Title: Effect of FKBP12-directed PROTAC 5a1 on the proteome of human MV4-11 leukemia cells

Human MV4-11 acute myeloid leukemia cells were given 100 nM of the PROTAC 5a1 for 5 hours and then DMSO for 2 hours, and compared with vehicle-treated cells. 5a1 is designed to send FKBP12, an abundant cytosolic peptidyl-prolyl isomerase, for proteasomal degradation. The study depletes FKBP12 to test whether it traps FKBP12-binding compounds inside cells.

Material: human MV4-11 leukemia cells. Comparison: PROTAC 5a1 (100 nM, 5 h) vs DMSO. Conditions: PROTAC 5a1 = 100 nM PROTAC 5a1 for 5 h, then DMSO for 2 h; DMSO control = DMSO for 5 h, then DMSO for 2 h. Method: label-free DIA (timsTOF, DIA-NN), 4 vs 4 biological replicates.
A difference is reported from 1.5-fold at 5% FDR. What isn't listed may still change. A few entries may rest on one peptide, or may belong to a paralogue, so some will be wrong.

Of 6690 proteins compared, none was higher and 1 lower in “PROTAC 5a1” than in “DMSO control”.

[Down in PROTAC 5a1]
- FKBP1A, Peptidyl-prolyl cis-trans isomerase FKBP1A [P62942]  14x, 4/4 agree

FKBP12 (FKBP1A) falls about 14-fold, showing efficient degradation at this time point.